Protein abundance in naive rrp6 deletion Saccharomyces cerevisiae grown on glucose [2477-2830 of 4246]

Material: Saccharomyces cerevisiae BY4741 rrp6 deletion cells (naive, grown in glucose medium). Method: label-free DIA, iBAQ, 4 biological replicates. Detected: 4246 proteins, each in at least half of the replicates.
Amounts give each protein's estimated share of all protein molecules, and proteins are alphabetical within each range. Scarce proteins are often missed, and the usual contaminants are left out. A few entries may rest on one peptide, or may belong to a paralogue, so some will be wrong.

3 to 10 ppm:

ABZ1
ACF4
ACS1
ADH4
AFG1
AIM10
AIM24
AIM3
AIM36
ALD2
ALF1
ALG11
ALG6
APL3
APM4
ARE2
ARF3
ARG5,6
AST1
ATF1
ATG18
ATP10
ATP20
AUR1
BAP2
BCK2
BER1
BET4
BIK1
BIO2
BNA4
BOL3
BRE2
BUD17
BUD27
BUD3
BYE1
CAB3
CBK1
CDC123
CDC24
CDC50
CEM1
CFD1
CHS1
COA1
COG4
COG6
COQ11
COX15
COX23
COX5B
CPR2
CRG1
CTF8
CTK1
CWC2
CWC24
CWP1
DAT1
DHR2
DIB1
DMA1
DNF2
DPB2
DPP1
DRS2
DUN1
DUO1
DUS4
EAF3
EAF6
ECM15
ECM21
ECM25
ECM32
EFM2
ENB1
ENV10
EPT1
ERG29
ERG7
ERP5
ERP6
EXO70
FAR7
FAR8
FOL3
FRQ1
FYV6
GAB1
GAL11
GAL83
GCN2
GCY1
GMH1
GPA2
GPI11
GPI12
GRX4
GRX6
GSY2
GTR1
GUP1
HAA1
HAL5
HCS1
HEM14
HIP1
HMG2
HSM3
HXT6
ICP55
INP54
IOC2
IOC4
IRC21
IRC25
ISW2
IVY1
KAP120
KXD1
LAA2
LDH1
LDO45
LOA1
LOT6
LRO1
LSM3
MED1
MED6
MED7
MGR3
MHT1
MLP2
MNL2
MOB2
MON2
MOT1
MPE1
MRP13
MRP20
MRP21
MRP51
MRPL10
MRPL22
MRPL23
MRPL27
MRPL28
MRPL36
MRPL39
MRPL44
MRPL50
MRPL7
MRPL9
MRPS12
MRPS28
MSL5
MSN2
MTQ2
MTW1
MUD1
MUM2
MUM3
MYO1
MYO4
NAS2
NDI1
NGG1
NPR1
NTA1
NTE1
NUP120
NUT1
OCA4
OCH1
OMA1
OPI1
ORC4
OXR1
PAP2
PCT1
PDR1
PEP8
PEX15
PHO90
PIK1
PIN2
PKC1
PMC1
PMT3
PMT6
PNG1
POF1
POL3
POL31
POP1
POP5
POP8
PPN2
PRI2
PRM5
PRP4
PRP46
PRP8
PSD1
PSK1
PSP1
PSR1
PSY4
PTC4
PTP1
PUF2
PUN1
PXL1
QDR2
RAX1
RAX2
RCF1
RCO1
RDH54
RER2
RGD1
RGD2
RHB1
RHO2
RIB2
RIM11
RIM2
RKM1
RKM3
RKR1
RLF2
RNY1
ROD1
RPC25
RSC1
RSE1
RSM27
RTG3
RTR1
RUP1
RXT3
SAM35
SAM37
SAP190
SAP30
SCO1
SCT1
SDH2
SDH5
SEA4
SEC5
SEC6
SEC9
SEN1
SET2
SGD1
SHG1
SHQ1
SIF2
SIN4
SIP2
SKG6
SKN7
SKT5
SMC1
SNF12
SNF5
SNN1
SNU114
SNU23
SPC24
SPC25
SPL2
SPO73
SPP1
SPS1
SPT2
SPT3
SRO7
SSL1
STE50
STF1
SUS1
SWC4
SWH1
SWI1
SYC1
SYF2
SYG1
TAF13
TAF3
TAH11
TAH18
TBF1
TDA2
TEX1
TFA1
TFB1
TFB2
TFC1
THI20
TLG1
TOF2
TRA1
TRM12
TRM732
TRS20
TRZ1
UBP12
UFE1
UNG1
URB2
URK1
VAM10
VBA4
VMS1
VPS35
VPS9
YAE1
YAF9
YAK1
YBL029C-A
YBL081W
YBR062C
YCR043C
YDR061W
YDR262W
YGL108C
YHL017W
YHR045W
YIL161W
YIP5
YJR107C-A
YJU2
YKU70
YLR162W
YLR352W
YML082W
YMR087W
YMR090W
YMR102C
YNL050C
YOR111W
YOS9
YPP1
YPQ1
YPT32
YRB30
YSH1
YTA12
YTA7
YTH1